# Schizosaccharomyces pombe tef101 – Elongation factor 1-alpha-A

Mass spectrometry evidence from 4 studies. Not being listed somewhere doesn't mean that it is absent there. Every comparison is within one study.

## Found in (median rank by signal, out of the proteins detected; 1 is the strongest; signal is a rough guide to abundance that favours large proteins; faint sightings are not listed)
- cultured cells  #6 of 1800 (2 studies, 4 to 9)

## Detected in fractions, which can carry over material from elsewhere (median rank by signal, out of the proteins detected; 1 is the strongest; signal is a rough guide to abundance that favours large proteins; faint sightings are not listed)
- cultured cells, culture medium  #5 of 2800 (1 study)

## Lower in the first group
- phosphate-free medium for 12 h vs before starvation — Schizosaccharomyces pombe whole-cell lysates — 1.4x
- phosphate-free medium for 24 h vs before starvation — Schizosaccharomyces pombe whole-cell lysates — 1.6x
- phosphate starvation for 12 h vs phosphate-replete medium — culture medium of Schizosaccharomyces pombe cells grown in defined synthetic medium for 12 h — 1.7x (n=3)